== TATDN1, Deoxyribonuclease TATDN1 in Gallus gallus ==

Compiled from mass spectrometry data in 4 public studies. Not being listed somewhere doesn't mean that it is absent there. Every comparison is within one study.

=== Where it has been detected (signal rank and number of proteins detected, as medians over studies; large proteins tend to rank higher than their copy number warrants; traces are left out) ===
* liver	no. 3000 of 5300 (1 study)
* chondrogenic micromass culture	no. 3500 of 5900 (1 study)
* DT40 cells	no. 3400 of 5100 (2 studies, 2800 to 3900)